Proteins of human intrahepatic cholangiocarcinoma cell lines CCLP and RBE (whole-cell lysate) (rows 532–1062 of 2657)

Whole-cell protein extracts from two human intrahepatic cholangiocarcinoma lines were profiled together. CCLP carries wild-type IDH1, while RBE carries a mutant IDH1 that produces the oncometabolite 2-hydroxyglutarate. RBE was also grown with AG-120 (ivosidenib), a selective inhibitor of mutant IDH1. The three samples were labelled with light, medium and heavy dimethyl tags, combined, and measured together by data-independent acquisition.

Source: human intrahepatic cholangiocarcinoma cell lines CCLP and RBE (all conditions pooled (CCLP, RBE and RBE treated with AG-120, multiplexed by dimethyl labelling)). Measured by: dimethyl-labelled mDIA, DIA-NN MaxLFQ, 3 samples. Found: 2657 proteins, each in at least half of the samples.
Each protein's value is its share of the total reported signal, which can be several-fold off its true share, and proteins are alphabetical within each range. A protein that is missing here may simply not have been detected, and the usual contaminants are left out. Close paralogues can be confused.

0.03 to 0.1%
AARS1 (Alanine--tRNA ligase, cytoplasmic); ACAT1 (Acetyl-CoA acetyltransferase, mitochondrial); AIFM1 (Apoptosis-inducing factor 1, mitochondrial); ANXA6 (Annexin A6); APEX1 (DNA repair nuclease/redox regulator APEX1); ARHGAP18 (Rho GTPase-activating protein 18); ARPC3 (Actin-related protein 2/3 complex subunit 3); ARPC4 (Actin-related protein 2/3 complex subunit 4).
ASNS (Asparagine synthetase [glutamine-hydrolyzing]); ATP1B1 (Sodium/potassium-transporting ATPase subunit beta-1); ATP6V1E1 (V-type proton ATPase subunit E 1); BLVRA (Biliverdin reductase A); BZW1 (eIF5-mimic protein 2); CACYBP (Calcyclin-binding protein); CALD1 (Caldesmon); CAND1 (Cullin-associated NEDD8-dissociated protein 1).
CAPN2 (Calpain-2 catalytic subunit); CAPNS1 (Calpain small subunit 1); CAST (Calpastatin); CAV1 (Caveolin-1); CD151 (CD151 antigen); CIAO1 (Probable cytosolic iron-sulfur protein assembly protein CIAO1); CKAP4 (Cytoskeleton-associated protein 4); CNDP2 (Cytosolic non-specific dipeptidase).
COA3 (Cytochrome c oxidase assembly factor 3 homolog, mitochondrial); COPA (Coatomer subunit alpha); CRIP2 (Cysteine-rich protein 2); CRMP1 (Dihydropyrimidinase-related protein 1); CSRP1 (Cysteine and glycine-rich protein 1); CSTB (Cystatin-B); CTNNB1 (Catenin beta-1); CXADR (Coxsackievirus and adenovirus receptor).
CYB5R3 (NADH-cytochrome b5 reductase 3); DBN1 (Drebrin); DBNL (Drebrin-like protein); DCAF13 (DDB1- and CUL4-associated factor 13); DDAH2 (Putative hydrolase DDAH2); DDOST (Dolichyl-diphosphooligosaccharide--protein glycosyltransferase 48 kDa subunit); DDX39B (Spliceosome RNA helicase DDX39B); DNAJB4 (DnaJ homolog subfamily B member 4).
DPP7 (Dipeptidyl peptidase 2); ECH1 (Delta(3,5)-Delta(2,4)-dienoyl-CoA isomerase, mitochondrial); ECHS1 (Enoyl-CoA hydratase, mitochondrial); EDF1 (Endothelial differentiation-related factor 1); EFTUD2 (116 kDa U5 small nuclear ribonucleoprotein component); ELAVL1 (ELAV-like protein 1); ELOB (Elongin-B); EML4 (Echinoderm microtubule-associated protein-like 4).
EPHA2 (Ephrin type-A receptor 2); EPHA7 (Ephrin type-A receptor 7); ERGIC1 (Endoplasmic reticulum-Golgi intermediate compartment protein 1); ERLIN2 (Erlin-2); ERP44 (Endoplasmic reticulum resident protein 44); FAM120A (Constitutive coactivator of PPAR-gamma-like protein 1); FIS1 (Mitochondrial fission 1 protein); FKBP4 (Peptidyl-prolyl cis-trans isomerase FKBP4).
FUBP1 (Far upstream element-binding protein 1); GANAB (Neutral alpha-glucosidase AB); GLOD4 (Glyoxalase domain-containing protein 4); GOT1 (Aspartate aminotransferase, cytoplasmic); HIBADH (3-hydroxyisobutyrate dehydrogenase, mitochondrial); HNRNPAB (Heterogeneous nuclear ribonucleoprotein A/B); HNRNPH3 (Heterogeneous nuclear ribonucleoprotein H3); HPRT1 (Hypoxanthine-guanine phosphoribosyltransferase).
IDH1 (Isocitrate dehydrogenase [NADP] cytoplasmic); ISG15 (Ubiquitin-like protein ISG15); JPT2 (Jupiter microtubule associated homolog 2); JUP (Junction plakoglobin); LARP1 (La-related protein 1); LUC7L2 (Putative RNA-binding protein Luc7-like 2); LYPLA1 (Acyl-protein thioesterase 1); MARCKS (Myristoylated alanine-rich C-kinase substrate).
MARCKSL1 (MARCKS-related protein); MAT2A (S-adenosylmethionine synthase isoform type-2); MATR3 (Matrin-3); MKI67 (Proliferation marker protein Ki-67); NDUFAF2 (NADH dehydrogenase [ubiquinone] 1 alpha subcomplex assembly factor 2); NDUFV1 (NADH dehydrogenase [ubiquinone] flavoprotein 1, mitochondrial); NHP2 (H/ACA ribonucleoprotein complex subunit 2); NOLC1 (Nucleolar and coiled-body phosphoprotein 1).
NT5E (5'-nucleotidase); PARP1 (Poly [ADP-ribose] polymerase 1); PDAP1 (28 kDa heat- and acid-stable phosphoprotein); PGRMC1 (Membrane-associated progesterone receptor component 1); PRPF19 (Pre-mRNA-processing factor 19); PSMB1 (Proteasome subunit beta type-1); PSMB5 (Proteasome subunit beta type-5); PSMB6 (Proteasome subunit beta type-6).
PSMC1 (26S proteasome regulatory subunit 4); PSMC4 (26S proteasome regulatory subunit 6B); PSME3 (Proteasome activator complex subunit 3); PTK2 (Focal adhesion kinase 1); PTMS (Parathymosin); PYGB (Glycogen phosphorylase, brain form); RAB1B (Ras-related protein Rab-1B); RAB2A (Ras-related protein Rab-2A).
RPL26 (Large ribosomal subunit protein uL24); RPL34 (Large ribosomal subunit protein eL34); RPL36AL (Ribosomal protein eL42-like); RPS10 (Small ribosomal subunit protein eS10); RPS27L (Ribosomal protein eS27-like); RTN3 (Reticulon-3); RUVBL2 (RuvB-like 2); SCAMP3 (Secretory carrier-associated membrane protein 3).
SDCBP (Syntenin-1); SEC13 (Protein SEC13 homolog); SERPINB6 (Serpin B6); SERPINH1 (Serpin H1); SF3B2 (Splicing factor 3B subunit 2); SH3KBP1 (SH3 domain-containing kinase-binding protein 1); SMC3 (Structural maintenance of chromosomes protein 3); SMS (Spermine synthase).
SNAP23 (Synaptosomal-associated protein 23); SNRNP70 (U1 small nuclear ribonucleoprotein 70 kDa); SNRPA1 (U2 small nuclear ribonucleoprotein A'); SNX2 (Sorting nexin-2); SOD2 (Superoxide dismutase [Mn], mitochondrial); SRSF3 (Serine/arginine-rich splicing factor 3); SUGT1 (Protein SGT1 homolog); SULT1A1 (Sulfotransferase 1A1).
SUMO1 (Small ubiquitin-related modifier 1); SYNCRIP (Heterogeneous nuclear ribonucleoprotein Q); TFAM (Transcription factor A, mitochondrial); TIGAR (Fructose-2,6-bisphosphatase TIGAR); TMEM33 (Transmembrane protein 33); TNC (Tenascin); TPM2 (Tropomyosin beta chain); TRA2B (Transformer-2 protein homolog beta).
TRIM28 (Transcription intermediary factor 1-beta); TRIM32 (E3 ubiquitin-protein ligase TRIM32); TRIR (Telomerase RNA component interacting RNase); TXNRD1 (Thioredoxin reductase 1, cytoplasmic); UBQLN1 (Ubiquilin-1); UQCRC1 (Cytochrome b-c1 complex subunit 1, mitochondrial); USP5 (Ubiquitin carboxyl-terminal hydrolase 5); VAPB (Vesicle-associated membrane protein-associated protein B/C).
VPS26A (Vacuolar protein sorting-associated protein 26A); VPS35 (Vacuolar protein sorting-associated protein 35); ZNF207 (BUB3-interacting and GLEBS motif-containing protein ZNF207).

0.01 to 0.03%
AARS2 (Alanine--tRNA ligase, mitochondrial); ABCD3 (ATP-binding cassette sub-family D member 3); ABCE1 (ATP-binding cassette sub-family E member 1); ABHD14B (Putative protein-lysine deacylase ABHD14B); ABI1 (Abl interactor 1); ACO2 (Aconitate hydratase, mitochondrial); ACOT13 (Acyl-coenzyme A thioesterase 13); ACP1 (Low molecular weight phosphotyrosine protein phosphatase); ACTR1A (Alpha-centractin); ACYP1 (Acylphosphatase-1).
ADH5 (Alcohol dehydrogenase class-3); ADSL (Adenylosuccinate lyase); ADSS2 (Adenylosuccinate synthetase isozyme 2); AHSA1 (Activator of 90 kDa heat shock protein ATPase homolog 1); AIMP2 (Aminoacyl tRNA synthase complex-interacting multifunctional protein 2); AK1 (Adenylate kinase isoenzyme 1); AKR1C3 (Aldo-keto reductase family 1 member C3); ALCAM (CD166 antigen); ALDH9A1 (4-trimethylaminobutyraldehyde dehydrogenase); ANP32E (Acidic leucine-rich nuclear phosphoprotein 32 family member E).
AP2A1 (AP-2 complex subunit alpha-1); APEH (Acylamino-acid-releasing enzyme); API5 (Apoptosis inhibitor 5); APOO (MICOS complex subunit MIC26); ARCN1 (Coatomer subunit delta); ARF5 (ADP-ribosylation factor 5); ARHGAP1 (Rho GTPase-activating protein 1); ARHGEF2 (Rho guanine nucleotide exchange factor 2); ARL8B (ADP-ribosylation factor-like protein 8B); ATAD1 (Outer mitochondrial transmembrane helix translocase).
ATP5IF1 (ATPase inhibitor, mitochondrial); ATP5PF (ATP synthase peripheral stalk subunit F6, mitochondrial); BAG2 (BAG family molecular chaperone regulator 2); BAG3 (BAG family molecular chaperone regulator 3); BASP1 (Brain acid soluble protein 1); BAX (Apoptosis regulator BAX); BAZ1B (Tyrosine-protein kinase BAZ1B); BID (BH3-interacting domain death agonist); BLVRB (Flavin reductase (NADPH)); BROX (BRO1 domain-containing protein BROX).
BSG (Basigin); BUB3 (Mitotic checkpoint protein BUB3); BUD31 (Protein BUD31 homolog); C11orf98 (Uncharacterized protein C11orf98); CAD (Multifunctional protein CAD); CALU (Calumenin); CAPN1 (Calpain-1 catalytic subunit); CARS1 (Cysteine--tRNA ligase, cytoplasmic); CBX5 (Chromobox protein homolog 5); CCAR2 (Cell cycle and apoptosis regulator protein 2).
CD44 (CD44 antigen); CD81 (CD81 antigen); CDC73 (Parafibromin); CDK1 (Cyclin-dependent kinase 1); CDK6 (Cyclin-dependent kinase 6); CHMP4B (Charged multivesicular body protein 4b); CKAP5 (Cytoskeleton-associated protein 5); CMPK1 (UMP-CMP kinase); COL5A2 (Collagen alpha-2(V) chain); COPB1 (Coatomer subunit beta).
COPB2 (Coatomer subunit beta'); COPG1 (Coatomer subunit gamma-1); CORO1B (Coronin-1B); COX7C (Cytochrome c oxidase subunit 7C, mitochondrial); CPNE1 (Copine-1); CPPED1 (Serine/threonine-protein phosphatase CPPED1); CPSF6 (Cleavage and polyadenylation specificity factor subunit 6); CRK (Adapter molecule crk); CRYZ (Quinone oxidoreductase); CSNK2B (Casein kinase II subunit beta).
CTSZ (Cathepsin Z); CUTA (Protein CutA); DACH1 (Dachshund homolog 1); DARS1 (Aspartate--tRNA ligase, cytoplasmic); DAZAP1 (DAZ-associated protein 1); DCTN1 (Dynactin subunit 1); DCTN2 (Dynactin subunit 2); DDB1 (DNA damage-binding protein 1); DDT (D-dopachrome decarboxylase); DDX1 (ATP-dependent RNA helicase DDX1).
DDX18 (ATP-dependent RNA helicase DDX18); DDX19A (ATP-dependent RNA helicase DDX19A); DDX3X (ATP-dependent RNA helicase DDX3X); DDX46 (Probable ATP-dependent RNA helicase DDX46); DECR1 (2,4-dienoyl-CoA reductase [(3E)-enoyl-CoA-producing], mitochondrial); DFFA (DNA fragmentation factor subunit alpha); DIABLO (Diablo IAP-binding mitochondrial protein); DLD (Dihydrolipoyl dehydrogenase, mitochondrial); DNAJA1 (DnaJ homolog subfamily A member 1); DSG2 (Desmoglein-2).
DTYMK (Thymidylate kinase); DUSP23 (Dual specificity protein phosphatase 23); DUSP3 (Dual specificity protein phosphatase 3); DYNC1I2 (Cytoplasmic dynein 1 intermediate chain 2); DYNC1LI2 (Cytoplasmic dynein 1 light intermediate chain 2); DYNLRB1 (Dynein light chain roadblock-type 1); EARS2 (Nondiscriminating glutamyl-tRNA synthetase EARS2, mitochondrial); EFHD2 (EF-hand domain-containing protein D2); EHD1 (EH domain-containing protein 1); EIF2S2 (Eukaryotic translation initiation factor 2 subunit 2).
EIF2S3 (Eukaryotic translation initiation factor 2 subunit 3); EIF3A (Eukaryotic translation initiation factor 3 subunit A); EIF3CL/EIF3C (Eukaryotic translation initiation factor 3 subunit C-like protein); EIF3G (Eukaryotic translation initiation factor 3 subunit G); EIF3I (Eukaryotic translation initiation factor 3 subunit I); EIF3J (Eukaryotic translation initiation factor 3 subunit J); EIF3K (Eukaryotic translation initiation factor 3 subunit K); EIF3L (Eukaryotic translation initiation factor 3 subunit L); EIF4B (Eukaryotic translation initiation factor 4B); EIF4E (Eukaryotic translation initiation factor 4E).
EIF4G1 (Eukaryotic translation initiation factor 4 gamma 1); EIF5B (Eukaryotic translation initiation factor 5B); ELOC (Elongin-C); EMD (Emerin); ENO2 (Gamma-enolase); EPB41L2 (Band 4.1-like protein 2); EPHX1 (Epoxide hydrolase 1); EPRS1 (Bifunctional glutamate/proline--tRNA ligase); ERLIN1 (Erlin-1); ERO1A (ERO1-like protein alpha).
ESD (S-formylglutathione hydrolase); ETF1 (Eukaryotic peptide chain release factor subunit 1); FARSA (Phenylalanine--tRNA ligase alpha subunit); FARSB (Phenylalanine--tRNA ligase beta subunit); FASN (Fatty acid synthase); FDPS (Farnesyl pyrophosphate synthase); FIP1L1 (Pre-mRNA 3'-end-processing factor FIP1); FRG1 (Protein FRG1); FSCN1 (Fascin); FUBP3 (Far upstream element-binding protein 3).
G3BP1 (Ras GTPase-activating protein-binding protein 1); GAA (Lysosomal alpha-glucosidase); GCN1 (Stalled ribosome sensor GCN1); GDI1 (Rab GDP dissociation inhibitor alpha); GFPT1 (Glutamine--fructose-6-phosphate aminotransferase [isomerizing] 1); GFUS (GDP-L-fucose synthase); GGCT (Gamma-glutamylcyclotransferase); GMPS (GMP synthase [glutamine-hydrolyzing]); GNA11 (Guanine nucleotide-binding protein subunit alpha-11); GNAI3 (Guanine nucleotide-binding protein G(i) subunit alpha-3).
GNAS (Guanine nucleotide-binding protein G(s) subunit alpha isoforms short); GNS (N-acetylglucosamine-6-sulfatase); GORASP2 (Golgi reassembly-stacking protein 2); GRB2 (Growth factor receptor-bound protein 2); GRHPR (Glyoxylate reductase/hydroxypyruvate reductase); GSS (Glutathione synthetase); GSTK1 (Glutathione S-transferase kappa 1); GTPBP4 (GTP-binding protein 4); H1-0 (Histone H1.0); H1-10 (Histone H1.10).
HACD3 (Very-long-chain (3R)-3-hydroxyacyl-CoA dehydratase 3); HADH (Hydroxyacyl-coenzyme A dehydrogenase, mitochondrial); HARS1 (Histidine--tRNA ligase, cytoplasmic); HDAC1 (Histone deacetylase 1); HGS (Hepatocyte growth factor-regulated tyrosine kinase substrate); HINT2 (Adenosine 5'-monophosphoramidase HINT2); HLA-A (HLA class I histocompatibility antigen, A alpha chain); HLA-C (HLA class I histocompatibility antigen, C alpha chain); HMGA1 (High mobility group protein HMG-I/HMG-Y); HMGB1 (High mobility group protein B1).
HMGB3 (High mobility group protein B3); HNRNPA0 (Heterogeneous nuclear ribonucleoprotein A0); HNRNPUL1 (Heterogeneous nuclear ribonucleoprotein U-like protein 1); HP1BP3 (Heterochromatin protein 1-binding protein 3); HSD17B12 (Very-long-chain 3-oxoacyl-CoA reductase); HSD17B4 (Peroxisomal multifunctional enzyme type 2); HSD17B8 ((3R)-3-hydroxyacyl-CoA dehydrogenase); HSDL2 (Hydroxysteroid dehydrogenase-like protein 2); HSPA4L (Heat shock 70 kDa protein 4L); HTATIP2 (Protein HTATIP2).
IARS1 (Isoleucine--tRNA ligase, cytoplasmic); IARS2 (Isoleucine--tRNA ligase, mitochondrial); IDH2 (Isocitrate dehydrogenase [NADP], mitochondrial); IGF2BP3 (Insulin-like growth factor 2 mRNA-binding protein 3); IKBIP (Inhibitor of nuclear factor kappa-B kinase-interacting protein); INF2 (Inverted formin-2); IST1 (IST1 homolog); ITGA2 (Integrin alpha-2); ITGAV (Integrin alpha-V); ITGB4 (Integrin beta-4).
JPT1 (Jupiter microtubule associated homolog 1); KIF5B (Kinesin-1 heavy chain); KLC1 (Kinesin light chain 1); KRR1 (KRR1 small subunit processome component homolog); LAD1 (Ladinin-1); LAP3 (Cytosol aminopeptidase); LARS1 (Leucine--tRNA ligase, cytoplasmic); LEMD2 (LEM domain-containing protein 2); LETM1 (Mitochondrial proton/calcium exchanger protein); LIN7C (Protein lin-7 homolog C).
LMAN1 (Protein ERGIC-53); LMAN2 (Vesicular integral-membrane protein VIP36); LONP1 (Lon protease homolog, mitochondrial); LSM4 (U6 snRNA-associated Sm-like protein LSm4); LSM8 (U6 snRNA-associated Sm-like protein LSm8); MANF (Mesencephalic astrocyte-derived neurotrophic factor); MCM2 (DNA replication licensing factor MCM2); MCM4 (DNA replication licensing factor MCM4); MELTF (Melanotransferrin); MMTAG2 (Multiple myeloma tumor-associated protein 2).
MRI1 (Methylthioribose-1-phosphate isomerase); MTA1 (Metastasis-associated protein MTA1); MTCH2 (Mitochondrial carrier homolog 2); MTDH (Protein LYRIC); MTHFD2 (Bifunctional methylenetetrahydrofolate dehydrogenase/cyclohydrolase, mitochondrial); MYBBP1A (Myb-binding protein 1A); MYDGF (Myeloid-derived growth factor); MYH14 (Myosin-14); MYOF (Myoferlin); NAE1 (NEDD8-activating enzyme E1 regulatory subunit).
NANS (N-acetylneuraminate-9-phosphate synthase); NARS1 (Asparagine--tRNA ligase, cytoplasmic); NCEH1 (Neutral cholesterol ester hydrolase 1); NDUFA13 (NADH dehydrogenase [ubiquinone] 1 alpha subcomplex subunit 13); NDUFB4 (NADH dehydrogenase [ubiquinone] 1 beta subcomplex subunit 4); NDUFS1 (NADH-ubiquinone oxidoreductase 75 kDa subunit, mitochondrial); NDUFS2 (NADH dehydrogenase [ubiquinone] iron-sulfur protein 2, mitochondrial); NIF3L1 (NIF3-like protein 1); NNT (NAD(P) transhydrogenase, mitochondrial); NRAS (GTPase NRas).
NSFL1C (NSFL1 cofactor p47); NUCB1 (Nucleobindin-1); NUDT21 (Cleavage and polyadenylation specificity factor subunit 5); NUMA1 (Nuclear mitotic apparatus protein 1); NUP210 (Nuclear pore membrane glycoprotein 210); NUP88 (Nuclear pore complex protein Nup88); OAT (Ornithine aminotransferase, mitochondrial); PACSIN2 (Protein kinase C and casein kinase substrate in neurons protein 2); PAFAH1B1 (Platelet-activating factor acetylhydrolase IB subunit beta); PAFAH1B2 (Platelet-activating factor acetylhydrolase IB subunit alpha2).
PAFAH1B3 (Platelet-activating factor acetylhydrolase IB subunit alpha1); PAK2 (Serine/threonine-protein kinase PAK 2); PALLD (Palladin); PARN (Poly(A)-specific ribonuclease PARN); PAWR (PRKC apoptosis WT1 regulator protein); PBDC1 (Protein PBDC1); PCBD1 (Pterin-4-alpha-carbinolamine dehydratase); PCNP (PEST proteolytic signal-containing nuclear protein); PDCD6IP (Programmed cell death 6-interacting protein); PDLIM4 (PDZ and LIM domain protein 4).
PDLIM7 (PDZ and LIM domain protein 7); PDS5A (Sister chromatid cohesion protein PDS5 homolog A); PFDN1 (Prefoldin subunit 1); PFDN5 (Prefoldin subunit 5); PFDN6 (Prefoldin subunit 6); PFKL (ATP-dependent 6-phosphofructokinase, liver type); PFKM (ATP-dependent 6-phosphofructokinase, muscle type); PFN2 (Profilin-2); PGAM5 (Serine/threonine-protein phosphatase PGAM5, mitochondrial); PGLS (6-phosphogluconolactonase).
PML (Protein PML); PMPCA (Mitochondrial-processing peptidase subunit alpha); PMVK (Phosphomevalonate kinase); PNPT1 (Polyribonucleotide nucleotidyltransferase 1, mitochondrial); POR (NADPH--cytochrome P450 reductase); PPM1G (Protein phosphatase 1G); PPP1CA (Serine/threonine-protein phosphatase PP1-alpha catalytic subunit); PPP2R2A (Serine/threonine-protein phosphatase 2A 55 kDa regulatory subunit B alpha isoform); PPT1 (Palmitoyl-protein thioesterase 1); PRMT5 (Protein arginine N-methyltransferase 5).
PRPS1 (Ribose-phosphate pyrophosphokinase 1); PSMA2 (Proteasome subunit alpha type-2); PSMA4 (Proteasome subunit alpha type-4); PSMB2 (Proteasome subunit beta type-2); PSMB7 (Proteasome subunit beta type-7); PSMC6 (26S proteasome regulatory subunit 10B); PSMD1 (26S proteasome non-ATPase regulatory subunit 1); PSMD12 (26S proteasome non-ATPase regulatory subunit 12); PSMD14 (26S proteasome non-ATPase regulatory subunit 14); PSMD3 (26S proteasome non-ATPase regulatory subunit 3).
PSMD4 (26S proteasome non-ATPase regulatory subunit 4); PSMD6 (26S proteasome non-ATPase regulatory subunit 6); PSME2 (Proteasome activator complex subunit 2); PTGES2 (Prostaglandin E synthase 2); PUF60 (Poly(U)-binding-splicing factor PUF60); PYCR1 (Pyrroline-5-carboxylate reductase 1, mitochondrial); QARS1 (Glutamine--tRNA ligase); RAB10 (Ras-related protein Rab-10); RAB14 (Ras-related protein Rab-14); RAB35 (Ras-related protein Rab-35).
RAB6A (Ras-related protein Rab-6A); RAB8A (Ras-related protein Rab-8A); RAD50 (DNA repair protein RAD50); RALA (Ras-related protein Ral-A); RALY (RNA-binding protein Raly); RANBP2 (E3 SUMO-protein ligase RanBP2); RANGAP1 (Ran GTPase-activating protein 1); RBM39 (RNA-binding protein 39); RBM4 (RNA-binding protein 4); RBMS2 (RNA-binding motif, single-stranded-interacting protein 2).
RDX (Radixin); RECQL (ATP-dependent DNA helicase Q1); RNF213 (E3 ubiquitin-protein ligase RNF213); RPL10A (Large ribosomal subunit protein uL1); RPL21 (Large ribosomal subunit protein eL21); RPL22L1 (Ribosomal protein eL22-like); RPL30 (Large ribosomal subunit protein eL30); RPL35A (Large ribosomal subunit protein eL33); RPN2 (Dolichyl-diphosphooligosaccharide--protein glycosyltransferase subunit 2); RPS24 (Small ribosomal subunit protein eS24).
RRP12 (RRP12-like protein); RSU1 (Ras suppressor protein 1); RTCB (RNA-splicing ligase RtcB homolog); S100A13 (Protein S100-A13); SAR1A (Small COPII coat GTPase SAR1A); SCCPDH (Saccharopine dehydrogenase-like oxidoreductase); SCP2 (Sterol carrier protein 2); SCRN1 (Secernin-1); SDHA (Succinate dehydrogenase [ubiquinone] flavoprotein subunit, mitochondrial); SEC22B (Vesicle-trafficking protein SEC22b).
SEC23A (Protein transport protein Sec23A); SEC24C (Protein transport protein Sec24C); SEPTIN8 (Septin-8); SERBP1 (SERPINE1 mRNA-binding protein 1); SERPINB1 (Leukocyte elastase inhibitor); SF3A1 (Splicing factor 3A subunit 1); SF3B1 (Splicing factor 3B subunit 1); SF3B3 (Splicing factor 3B subunit 3); SF3B4 (Splicing factor 3B subunit 4); SFXN3 (Sideroflexin-3).
SH3BGRL (Adapter SH3BGRL); SH3GLB2 (Endophilin-B2); SH3PXD2B (SH3 and PX domain-containing protein 2B); SHTN1 (Shootin-1); SLC1A5 (Neutral amino acid transporter B(0)); SLC25A13 (Electrogenic aspartate/glutamate antiporter SLC25A13, mitochondrial); SLC25A24 (Mitochondrial adenyl nucleotide antiporter SLC25A24); SLC7A5 (Large neutral amino acids transporter small subunit 1); SMARCA5 (SWI/SNF-related matrix-associated actin-dependent regulator of chromatin subfamily A member 5); SMC2 (Structural maintenance of chromosomes protein 2).
SNRNP200 (U5 small nuclear ribonucleoprotein 200 kDa helicase); SNRPA (U1 small nuclear ribonucleoprotein A); SNRPB/SNRPN (Small nuclear ribonucleoprotein-associated proteins B and B'); SNRPB2 (U2 small nuclear ribonucleoprotein B''); SNRPE (Small nuclear ribonucleoprotein E); SNRPF (Small nuclear ribonucleoprotein F); SNX3 (Sorting nexin-3); SP100 (Nuclear autoantigen Sp-100); SQSTM1 (Sequestosome-1); SRC (Proto-oncogene tyrosine-protein kinase Src).
SRRM1 (Serine/arginine repetitive matrix protein 1); SRRM2 (Serine/arginine repetitive matrix protein 2); SSRP1 (FACT complex subunit SSRP1); STAU2 (Double-stranded RNA-binding protein Staufen homolog 2); STEAP3 (Metalloreductase STEAP3); STOM (Stomatin); STRAP (Serine-threonine kinase receptor-associated protein); STT3A (Dolichyl-diphosphooligosaccharide--protein glycosyltransferase subunit STT3A); STX7 (Syntaxin-7); SUCLA2 (Succinate--CoA ligase [ADP-forming] subunit beta, mitochondrial).
SUCLG2 (Succinate--CoA ligase [GDP-forming] subunit beta, mitochondrial); SUPT16H (FACT complex subunit SPT16); TARDBP (TAR DNA-binding protein 43); TCOF1 (Treacle protein); TES (Testin); TFRC (Transferrin receptor protein 1); THRAP3 (Thyroid hormone receptor-associated protein 3); TIMM13 (Mitochondrial import inner membrane translocase subunit Tim13); TMED10 (Transmembrane emp24 domain-containing protein 10); TMED4 (Transmembrane emp24 domain-containing protein 4).
TMEM109 (Voltage-gated monoatomic cation channel TMEM109); TMOD3 (Tropomodulin-3); TNPO1 (Transportin-1); TOMM34 (Mitochondrial import receptor subunit TOM34); TOMM70 (Mitochondrial import receptor subunit TOM70); TOR1AIP1 (Torsin-1A-interacting protein 1); TPR (Nucleoprotein TPR); TPT1 (Translationally-controlled tumor protein); TRA2A (Transformer-2 protein homolog alpha); TRIM25 (E3 ubiquitin/ISG15 ligase TRIM25).
TRMT112 (Multifunctional methyltransferase subunit TRM112-like protein); TUBA1A (Tubulin alpha-1A chain); TWF2 (Twinfilin-2); TXNDC12 (Thioredoxin domain-containing protein 12); TXNL1 (Thioredoxin-like protein 1); UBE2D3 (Ubiquitin-conjugating enzyme E2 D3); UBE2I (SUMO-conjugating enzyme UBC9); UBE2L3 (Ubiquitin-conjugating enzyme E2 L3); UBE2M (NEDD8-conjugating enzyme Ubc12); UCHL1 (Ubiquitin carboxyl-terminal hydrolase isozyme L1).
UCHL3 (Ubiquitin carboxyl-terminal hydrolase isozyme L3); UFD1 (Ubiquitin recognition factor in ER-associated degradation protein 1); UFM1 (Ubiquitin-fold modifier 1); UGGT1 (UDP-glucose:glycoprotein glucosyltransferase 1); UGP2 (UTP--glucose-1-phosphate uridylyltransferase); UPF1 (Regulator of nonsense transcripts 1); UQCRB (Cytochrome b-c1 complex subunit 7); UQCRFS1P1/UQCRFS1 (Putative cytochrome b-c1 complex subunit Rieske-like protein 1); USP10 (Ubiquitin carboxyl-terminal hydrolase 10); USP14 (Ubiquitin carboxyl-terminal hydrolase 14).
VPS29 (Vacuolar protein sorting-associated protein 29); WDR5 (WD repeat-containing protein 5).